# Chlamydomonas reinhardtii CHLRE_02g077350v5 Histidinol dehydrogenase, chloroplastic

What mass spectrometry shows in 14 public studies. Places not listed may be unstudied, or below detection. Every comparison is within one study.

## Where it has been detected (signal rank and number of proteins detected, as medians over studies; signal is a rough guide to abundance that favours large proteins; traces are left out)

cultured cells — #820 of 2600 (13 studies, middle half 710 to 1100)

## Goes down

very low CO2 (24 h) vs high CO2, in wild type [Chlamydomonas reinhardtii CC-4349 cells grown photoautotrophically]: 1.6× (n=6)

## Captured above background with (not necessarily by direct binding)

uL5c-HA pull-down vs untagged control, both at 25 °C [anti-HA pull-downs of plastid ribosomes (uL5c-HA) from Chlamydomonas reinhardtii CC-1690 cells vs anti-HA pull-downs from Chlamydomonas reinhardtii CC-1690 cells without HA-tagged protein]: quantified only in L5-HA 25C (n=3)
uL5c-HA pull-down vs untagged control, both after 15 min at 40 °C [anti-HA pull-downs of plastid ribosomes (uL5c-HA) from Chlamydomonas reinhardtii CC-1690 cells vs anti-HA pull-downs from Chlamydomonas reinhardtii CC-1690 cells without HA-tagged protein]: quantified only in L5-HA 15 min heat (n=3)